**Glycylpeptide N-tetradecanoyltransferase (NMT1) in Canis lupus**

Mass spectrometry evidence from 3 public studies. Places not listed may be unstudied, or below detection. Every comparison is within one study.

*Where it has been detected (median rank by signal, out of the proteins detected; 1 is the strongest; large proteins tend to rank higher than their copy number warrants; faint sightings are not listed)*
* endothelial colony-forming cells — #1400 of 7200 (1 study)

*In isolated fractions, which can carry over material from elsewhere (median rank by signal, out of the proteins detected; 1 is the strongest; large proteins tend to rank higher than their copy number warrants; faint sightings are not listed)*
* jejunum, mucus — #1000 of 3500 (1 study)

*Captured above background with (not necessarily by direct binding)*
* Pals1-APEX2-EGFP with H2O2 (0 min) vs no-peroxide control — streptavidin pull-downs of APEX2 proximity-labelled proteins from MDCK-II cells — quantified only in Pals1 0 min (n=3)